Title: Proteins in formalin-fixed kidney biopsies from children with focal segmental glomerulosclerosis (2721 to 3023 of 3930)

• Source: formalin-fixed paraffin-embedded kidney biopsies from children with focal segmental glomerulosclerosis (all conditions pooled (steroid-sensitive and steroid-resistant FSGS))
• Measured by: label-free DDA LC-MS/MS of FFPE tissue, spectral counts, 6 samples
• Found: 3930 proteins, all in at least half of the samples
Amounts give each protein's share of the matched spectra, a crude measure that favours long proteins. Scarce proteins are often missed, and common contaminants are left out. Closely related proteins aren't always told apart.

gene	name	share (ppm)
TAP1	Antigen peptide transporter 1	57
MRPL58	Large ribosomal subunit protein mL62	57
RGN	Regucalcin	57
M6PR	Cation-dependent mannose-6-phosphate receptor	57
TMED2	Transmembrane emp24 domain-containing protein 2	57
FAM3C	Protein FAM3C	57
DPYSL3	Dihydropyrimidinase-related protein 3	57
CCDC90B	Coiled-coil domain-containing protein 90B, mitochondrial	57
NEU1	Sialidase-1	57
FDX1	Adrenodoxin, mitochondrial	57
SLC27A1	Long-chain fatty acid transport protein 1	57
F8A1	40-kDa huntingtin-associated protein	56
TBC1D9B	TBC1 domain family member 9B	56
MRPL39	Large ribosomal subunit protein mL39	56
MRPL48	Large ribosomal subunit protein mL48	56
GALNT2	Polypeptide N-acetylgalactosaminyltransferase 2	56
PPP2R5D	Serine/threonine-protein phosphatase 2A 56 kDa regulatory subunit delta isoform	56
CDS2	Phosphatidate cytidylyltransferase 2	56
PNN	Pinin	56
PSMD9	26S proteasome non-ATPase regulatory subunit 9	56
OSGEP	tRNA N6-adenosine threonylcarbamoyltransferase	56
MRPS11	Small ribosomal subunit protein uS11m	56
PPIH	Peptidyl-prolyl cis-trans isomerase H	56
DNAJC7	DnaJ homolog subfamily C member 7	56
SAP18	Histone deacetylase complex subunit SAP18	56
FKBP9	Peptidyl-prolyl cis-trans isomerase FKBP9	56
SCAMP1	Secretory carrier-associated membrane protein 1	56
CASP6	Caspase-6	56
PRKAB1	5'-AMP-activated protein kinase subunit beta-1	56
PPP4C	Serine/threonine-protein phosphatase 4 catalytic subunit	56
DST	Dystonin	56
PPM1G	Protein phosphatase 1G	56
EXOC6B	Exocyst complex component 6B	56
AIF1L	Allograft inflammatory factor 1-like	56
IGF2BP2	Insulin-like growth factor 2 mRNA-binding protein 2	56
PIK3R4	Phosphoinositide 3-kinase regulatory subunit 4	56
CIAPIN1	Anamorsin	56
TIAL1	Nucleolysin TIAR	56
FAU	Ubiquitin-like FUBI-ribosomal protein eS30 fusion protein	56
PRKAA2	5'-AMP-activated protein kinase catalytic subunit alpha-2	56
NDUFAF3	NADH dehydrogenase [ubiquinone] 1 alpha subcomplex assembly factor 3	56
RNPS1	RNA-binding protein with serine-rich domain 1	56
CROT	Peroxisomal carnitine O-octanoyltransferase	56
MRPL20	Large ribosomal subunit protein bL20m	56
NAA15	N-alpha-acetyltransferase 15, NatA auxiliary subunit	56
PHKG2	Phosphorylase b kinase gamma catalytic chain, liver/testis isoform	56
MTPN	Myotrophin	56
S100A16	Protein S100-A16	56
EPM2AIP1	EPM2A-interacting protein 1	56
NUP98	Nuclear pore complex protein Nup98-Nup96	55
TXNDC12	Thioredoxin domain-containing protein 12	55
ACSS2	Acetyl-coenzyme A synthetase, cytoplasmic	55
CADM4	Cell adhesion molecule 4	55
ITPA	Inosine triphosphate pyrophosphatase	55
TPPP3	Tubulin polymerization-promoting protein family member 3	55
ENOPH1	Enolase-phosphatase E1	55
ORM2	Alpha-1-acid glycoprotein 2	55
PVALB	Parvalbumin alpha	55
IPO9	Importin-9	55
TRADD	Tumor necrosis factor receptor type 1-associated DEATH domain protein	55
TCEA1	Transcription elongation factor A protein 1	55
PEX14	Peroxisomal membrane protein PEX14	55
HNRNPLL	Heterogeneous nuclear ribonucleoprotein L-like	55
PLOD1	Procollagen-lysine,2-oxoglutarate 5-dioxygenase 1	55
TNPO2	Transportin-2	54
IAH1	Isoamyl acetate-hydrolyzing esterase 1 homolog	54
GATC	Glutamyl-tRNA(Gln) amidotransferase subunit C, mitochondrial	54
ITGB4	Integrin beta-4	54
CSTF3	Cleavage stimulation factor subunit 3	54
MRPL55	Large ribosomal subunit protein mL55	54
VASN	Vasorin	54
PTGDS	Prostaglandin-H2 D-isomerase	54
SEPTIN10	Septin-10	54
LARP7	La-related protein 7	54
REPS1	RalBP1-associated Eps domain-containing protein 1	54
STX4	Syntaxin-4	54
CPOX	Oxygen-dependent coproporphyrinogen-III oxidase, mitochondrial	54
FKBP15	FK506-binding protein 15	54
SLC5A1	Sodium/glucose cotransporter 1	54
MBNL1	Muscleblind-like protein 1	54
FAM120C	Constitutive coactivator of PPAR-gamma-like protein 2	54
LEMD3	Inner nuclear membrane protein Man1	54
CPSF6	Cleavage and polyadenylation specificity factor subunit 6	54
PEX1	Peroxisomal ATPase PEX1	54
SAFB2	Scaffold attachment factor B2	54
PPT1	Palmitoyl-protein thioesterase 1	54
DDX3Y	ATP-dependent RNA helicase DDX3Y	54
SF3B4	Splicing factor 3B subunit 4	54
NUDT9	ADP-ribose pyrophosphatase, mitochondrial	53
CD163	Scavenger receptor cysteine-rich type 1 protein M130	53
SPATS2L	SPATS2-like protein	53
PNKP	Bifunctional polynucleotide phosphatase/kinase	53
NR2F2	COUP transcription factor 2	53
OVCA2	Esterase OVCA2	53
HMGB2	High mobility group protein B2	52
SMIM20	Small integral membrane protein 20	52
OLFML1	Olfactomedin-like protein 1	52
MANF	Mesencephalic astrocyte-derived neurotrophic factor	52
MARS2	Methionine--tRNA ligase, mitochondrial	52
DBR1	Lariat debranching enzyme	52
UQCRQ	Cytochrome b-c1 complex subunit 8	52
DSG2	Desmoglein-2	52
TPRN	Taperin	52
RRP12	RRP12-like protein	51
SP100	Nuclear autoantigen Sp-100	51
OCLN	Occludin	51
MYO7A	Unconventional myosin-VIIa	51
ATP1A2	Sodium/potassium-transporting ATPase subunit alpha-2	51
CDV3	Protein CDV3 homolog	51
FYCO1	FYVE and coiled-coil domain-containing protein 1	51
MOCS2	Molybdopterin synthase catalytic subunit	51
FAM91A1	Protein FAM91A1	51
REN	Renin	51
COPS5	COP9 signalosome complex subunit 5	50
ME3	NADP-dependent malic enzyme, mitochondrial	50
VAMP2	Vesicle-associated membrane protein 2	50
HOOK1	Protein Hook homolog 1	50
UBE2D2	Ubiquitin-conjugating enzyme E2 D2	50
FMNL2	Formin-like protein 2	50
IFT27	Intraflagellar transport protein 27 homolog	50
DNAJC1	DnaJ homolog subfamily C member 1	50
BCL2L1	Bcl-2-like protein 1	50
PCOLCE	Procollagen C-endopeptidase enhancer 1	50
LBP	Lipopolysaccharide-binding protein	50
METAP2	Methionine aminopeptidase 2	50
PNKD	Probable thioesterase PNKD	50
PPP1CA	Serine/threonine-protein phosphatase PP1-alpha catalytic subunit	50
GAL3ST1	Galactosylceramide sulfotransferase	50
PLEKHA1	Pleckstrin homology domain-containing family A member 1	50
CYP3A5	Cytochrome P450 3A5	50
LSM1	U6 snRNA-associated Sm-like protein LSm1	50
UBQLN1	Ubiquilin-1	50
PSIP1	PC4 and SFRS1-interacting protein	50
MGST1	Microsomal glutathione S-transferase 1	50
MTCH1	Mitochondrial carrier homolog 1	50
STX16	Syntaxin-16	50
MRPS6	Small ribosomal subunit protein bS6m	50
RPE	Ribulose-phosphate 3-epimerase	50
ARHGAP35	Rho GTPase-activating protein 35	50
TM7SF2	Delta(14)-sterol reductase TM7SF2	50
RAB25	Ras-related protein Rab-25	50
U2SURP	U2 snRNP-associated SURP motif-containing protein	50
HABP4	Intracellular hyaluronan-binding protein 4	50
HNF4A	Hepatocyte nuclear factor 4-alpha	50
PLIN2	Perilipin-2	49
ITSN1	Intersectin-1	49
LSS	Lanosterol synthase	49
EXOC7	Exocyst complex component 7	49
IFIT1	Antiviral innate immune response effector IFIT1	49
DHX29	ATP-dependent RNA helicase DHX29	49
AFG2B	ATPase family gene 2 protein homolog B	49
TBL3	Transducin beta-like protein 3	49
FKBP8	Peptidyl-prolyl cis-trans isomerase FKBP8	49
ERLIN1	Erlin-1	49
NUBPL	Iron-sulfur cluster transfer protein NUBPL	49
RCN2	Reticulocalbin-2	49
ROCK1	Rho-associated protein kinase 1	49
SNX7	Sorting nexin-7	49
TRAPPC1	Trafficking protein particle complex subunit 1	49
HLA-C	HLA class I histocompatibility antigen, C alpha chain	49
DRAP1	Dr1-associated corepressor	49
ACSL3	Fatty acid CoA ligase Acsl3	49
MAP2K1	Dual specificity mitogen-activated protein kinase kinase 1	49
GTPBP1	GTP-binding protein 1	49
ARFGAP3	ADP-ribosylation factor GTPase-activating protein 3	49
CTSG	Cathepsin G	49
SPART	Spartin	49
PLEKHO2	Pleckstrin homology domain-containing family O member 2	49
DMAC2L	ATP synthase subunit s, mitochondrial	49
PTRH1	Peptidyl-tRNA hydrolase	49
CHMP4B	Charged multivesicular body protein 4b	49
SMARCE1	SWI/SNF-related matrix-associated actin-dependent regulator of chromatin subfamily E member 1	48
GFM2	Ribosome-releasing factor 2, mitochondrial	48
CARM1	Histone-arginine methyltransferase CARM1	48
PPM1K	Protein phosphatase Mn(2+)-dependent 1K	48
BRK1	Protein BRICK1	48
CAMK1	Calcium/calmodulin-dependent protein kinase type 1	48
NUBP1	Cytosolic Fe-S cluster assembly factor NUBP1	48
GORASP2	Golgi reassembly-stacking protein 2	48
EPCAM	Epithelial cell adhesion molecule	48
KIAA1191	Putative monooxygenase p33MONOX	48
PIP4K2A	Phosphatidylinositol 5-phosphate 4-kinase type-2 alpha	48
CKMT1A	Creatine kinase U-type, mitochondrial	48
UBXN7	UBX domain-containing protein 7	48
TAX1BP3	Tax1-binding protein 3	48
VPS13A	Intermembrane lipid transfer protein VPS13A	48
IFIT5	Interferon-induced protein with tetratricopeptide repeats 5	48
CSNK2A2	Casein kinase II subunit alpha'	48
FHIP2A	FHF complex subunit HOOK interacting protein 2A	48
ATP5MK	ATP synthase F(0) complex subunit k, mitochondrial	48
NTN4	Netrin-4	48
HPGD	15-hydroxyprostaglandin dehydrogenase [NAD(+)]	48
ABLIM3	Actin-binding LIM protein 3	48
GSDME	Gasdermin-E	48
PCNA	Proliferating cell nuclear antigen	48
PGPEP1	Pyroglutamyl-peptidase 1	48
COX20	Cytochrome c oxidase assembly protein COX20, mitochondrial	48
IGBP1	Immunoglobulin-binding protein 1	48
KDSR	3-ketodihydrosphingosine reductase	48
MPP7	MAGUK p55 subfamily member 7	48
OLFML3	Olfactomedin-like protein 3	48
SVIL	Supervillin	48
PLOD3	Multifunctional procollagen lysine hydroxylase and glycosyltransferase LH3	48
CLTA	Clathrin light chain A	48
NAT10	RNA cytidine acetyltransferase	47
SLC44A1	Choline transporter-like protein 1	47
AFMID	Kynurenine formamidase	47
UBE2M	NEDD8-conjugating enzyme Ubc12	47
COQ10B	Coenzyme Q-binding protein COQ10 homolog B, mitochondrial	47
PKP2	Plakophilin-2	47
NDUFA11	NADH dehydrogenase [ubiquinone] 1 alpha subcomplex subunit 11	47
NRBP1	Nuclear receptor-binding protein	47
SPHK2	Sphingosine kinase 2	47
GRSF1	G-rich sequence factor 1	47
CDKN2AIP	CDKN2A-interacting protein	47
STAT5B	Signal transducer and activator of transcription 5B	47
LRRC57	Leucine-rich repeat-containing protein 57	47
MAP2K4	Dual specificity mitogen-activated protein kinase kinase 4	47
FAM98A	Protein FAM98A	47
RAB34	Ras-related protein Rab-34	47
NDUFAF4	NADH dehydrogenase [ubiquinone] 1 alpha subcomplex assembly factor 4	47
FBXO22	F-box only protein 22	47
ARHGEF7	Rho guanine nucleotide exchange factor 7	47
CSNK2B	Casein kinase II subunit beta	47
TES	Testin	47
MRPS24	Small ribosomal subunit protein uS3m	47
APOA2	Apolipoprotein A-II	47
MARCHF5	E3 ubiquitin-protein ligase MARCHF5	47
MT-CO3	Cytochrome c oxidase subunit 3	47
ADH1C	Alcohol dehydrogenase 1C	47
HLA-DQB1	HLA class II histocompatibility antigen, DQ beta 1 chain	47
NDUFAF5	Arginine-hydroxylase NDUFAF5, mitochondrial	47
CPB2	Carboxypeptidase B2	47
HMGB3	High mobility group protein B3	47
LSM4	U6 snRNA-associated Sm-like protein LSm4	47
BZW2	eIF5-mimic protein 1	47
SPTLC2	Serine palmitoyltransferase 2	47
ROGDI	Protein rogdi homolog	46
SCAF8	SR-related and CTD-associated factor 8	46
SAT2	Thialysine N-epsilon-acetyltransferase	46
LIMCH1	LIM and calponin homology domains-containing protein 1	46
TOM1L1	TOM1-like protein 1	46
PRPF31	U4/U6 small nuclear ribonucleoprotein Prp31	46
AP1G2	AP-1 complex subunit gamma-like 2	46
NUP214	Nuclear pore complex protein Nup214	46
RPS4Y1	Small ribosomal subunit protein eS4, Y isoform 1	46
PLCB3	1-phosphatidylinositol 4,5-bisphosphate phosphodiesterase beta-3	46
VCAM1	Vascular cell adhesion protein 1	46
NMNAT3	Nicotinamide/nicotinic acid mononucleotide adenylyltransferase 3	45
LMAN2L	VIP36-like protein	45
ATP2B4	Plasma membrane calcium-transporting ATPase 4	45
GPNMB	Transmembrane glycoprotein NMB	45
SLC12A3	Solute carrier family 12 member 3	45
NHLRC3	NHL repeat-containing protein 3	45
SDHC	Succinate dehydrogenase cytochrome b560 subunit, mitochondrial	45
AFG2A	ATPase family gene 2 protein homolog A	45
NARS2	Asparaginyl-tRNA synthetase	45
B2M	Beta-2-microglobulin	45
FDPS	Farnesyl pyrophosphate synthase	45
PCNT	Pericentrin	45
RIGI	Antiviral innate immune response receptor RIG-I	44
MICAL3	[F-actin]-monooxygenase MICAL3	43
ZMPSTE24	CAAX prenyl protease 1 homolog	43
ELP1	Elongator complex protein 1	43
CAMSAP3	Calmodulin-regulated spectrin-associated protein 3	43
WDR37	WD repeat-containing protein 37	43
RNASEL	2-5A-dependent ribonuclease	43
ERO1B	ERO1-like protein beta	43
MRPL50	Large ribosomal subunit protein mL50	43
DCTN5	Dynactin subunit 5	43
POLR1C	DNA-directed RNA polymerases I and III subunit RPAC1	43
CLTRN	Collectrin	43
EIF4E	Eukaryotic translation initiation factor 4E	43
EMC7	Endoplasmic reticulum membrane protein complex subunit 7	43
EMC3	ER membrane protein complex subunit 3	43
CDH13	Cadherin-13	43
MFN2	Mitofusin-2	43
PIK3CG	Phosphatidylinositol 4,5-bisphosphate 3-kinase catalytic subunit gamma isoform	43
JCHAIN	Immunoglobulin J chain	42
RABEP2	Rab GTPase-binding effector protein 2	42
RARS2	Probable arginine--tRNA ligase, mitochondrial	42
RNF31	E3 ubiquitin-protein ligase RNF31	42
MX1	Interferon-induced GTP-binding protein Mx1	42
ZC3H15	Zinc finger CCCH domain-containing protein 15	42
P4HA1	Prolyl 4-hydroxylase subunit alpha-1	42
SMAP2	Stromal membrane-associated protein 2	42
EFR3A	Protein EFR3 homolog A	42
DHRS3	Short-chain dehydrogenase/reductase 3	42
PYCR3	Pyrroline-5-carboxylate reductase 3	42
MSRB2	Methionine-R-sulfoxide reductase B2, mitochondrial	42
EIF2B3	Translation initiation factor eIF2B subunit gamma	42
TIMM9	Mitochondrial import inner membrane translocase subunit Tim9	42
SLC27A4	Long-chain fatty acid transport protein 4	42
TIMM8B	Mitochondrial import inner membrane translocase subunit Tim8 B	42
COQ6	Ubiquinone biosynthesis monooxygenase COQ6, mitochondrial	42
MYDGF	Myeloid-derived growth factor	42
PIGK	GPI-anchor transamidase	42
RDH12	Retinol dehydrogenase 12	42
TIPRL	TIP41-like protein	42
ABI1	Abl interactor 1	42
TMSB10	Thymosin beta-10	42
FGF1	Fibroblast growth factor 1	42
SLC22A7	Solute carrier family 22 member 7	42